**PFDN5 (Prefoldin subunit 5), Macaca mulatta**

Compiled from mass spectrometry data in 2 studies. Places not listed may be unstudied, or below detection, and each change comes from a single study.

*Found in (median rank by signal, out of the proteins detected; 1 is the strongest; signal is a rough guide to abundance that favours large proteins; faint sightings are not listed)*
hypothalamus | rank 1200 of 6100 (1 study)
ovary | rank 1000 of 4400 (1 study)
hippocampus | rank 1200 of 5800 (1 study)
supramarginal gyrus | rank 1300 of 6200 (1 study)
pituitary gland | rank 1500 of 7200 (1 study)
frontal pole | rank 1400 of 6000 (1 study)
skin of back | rank 1500 of 5300 (1 study)
spleen | rank 1600 of 6400 (1 study)
heart | rank 1200 of 3300 (1 study)
aortic arch | rank 1500 of 4800 (1 study)
superior temporal gyrus | rank 1800 of 6000 (1 study)
thymus | rank 1900 of 6800 (1 study)
skeletal muscle | rank 1100 of 2000 (1 study)
thyroid gland | rank 1700 of 5000 (1 study)
adrenal gland | rank 2100 of 7100 (1 study)
carotid artery | rank 1700 of 4500 (1 study)
duodenum | rank 2100 of 5900 (1 study)
kidney | rank 2200 of 5900 (1 study)
uterus | rank 2000 of 4800 (1 study)
fallopian tube | rank 2300 of 6400 (1 study)
ileocecum | rank 2100 of 5300 (1 study)
stomach | rank 2400 of 6600 (1 study)
femoral artery | rank 1800 of 3500 (1 study)
liver | rank 2300 of 4900 (1 study)
femoral vein | rank 1900 of 3300 (1 study)
facial skin | rank 2000 of 3400 (1 study)
lung | rank 2600 of 6200 (1 study)
cecum | rank 2800 of 6500 (1 study)
pancreas | rank 2800 of 5300 (1 study)

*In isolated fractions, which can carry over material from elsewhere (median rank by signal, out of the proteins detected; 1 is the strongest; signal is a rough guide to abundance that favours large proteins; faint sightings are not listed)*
prefrontal cortex, heat-stable fraction | rank 360 of 1200 (1 study)